**TSSK6 Testis-specific serine/threonine-protein kinase 6 in Homo sapiens [Q9BXA6]**

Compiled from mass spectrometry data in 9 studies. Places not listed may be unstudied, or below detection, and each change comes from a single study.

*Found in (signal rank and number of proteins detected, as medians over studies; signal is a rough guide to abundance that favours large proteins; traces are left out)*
  sperm | rank 770 of 3300 (8 studies, middle half 700 to 960)
  semen | rank 1100 of 1800 (1 study)
  aortic smooth muscle cells | rank 3400 of 5300 (1 study)